**CHLRE_02g076250v5 – Elongation factor G, chloroplastic, Chlamydomonas reinhardtii**

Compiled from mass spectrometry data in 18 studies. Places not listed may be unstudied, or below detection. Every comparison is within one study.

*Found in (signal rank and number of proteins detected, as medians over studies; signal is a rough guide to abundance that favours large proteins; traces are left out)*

• cultured cells | #110 of 2400 (14 studies, middle half 75 to 300)

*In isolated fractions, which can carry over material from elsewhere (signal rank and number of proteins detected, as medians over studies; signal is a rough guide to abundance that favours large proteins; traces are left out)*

• cultured cells, membranes | #30 of 1800 (1 study)
• cilia | #130 of 1100 (1 study)
• cultured cells, thylakoids | #210 of 2200 (1 study)
• thylakoids, BN-PAGE gel region | #210 of 820 (1 study)

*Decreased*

• Chlamydomonas reinhardtii CC-4349 cells grown photoautotrophically | very low CO2 (24 h) vs high CO2, in wild type | 1.7× (n=6)

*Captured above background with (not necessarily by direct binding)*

• anti-HA pull-downs of plastid ribosomes (uL5c-HA) from Chlamydomonas reinhardtii CC-1690 cells vs anti-HA pull-downs from Chlamydomonas reinhardtii CC-1690 cells without HA-tagged protein | uL5c-HA pull-down vs untagged control, both at 25 °C | 16× (n=3)
• anti-HA pull-downs of plastid ribosomes (uL5c-HA) from Chlamydomonas reinhardtii CC-1690 cells vs anti-HA pull-downs from Chlamydomonas reinhardtii CC-1690 cells without HA-tagged protein | uL5c-HA pull-down vs untagged control, both after 15 min at 40 °C | 8.3× (n=3)
• anti-HA pull-downs of plastid ribosomes (uL5c-HA) from Chlamydomonas reinhardtii CC-1690 cells vs anti-HA pull-downs from Chlamydomonas reinhardtii CC-1690 cells without HA-tagged protein | uL5c-HA pull-down vs untagged control, both after 180 min at 40 °C | 25× (n=3)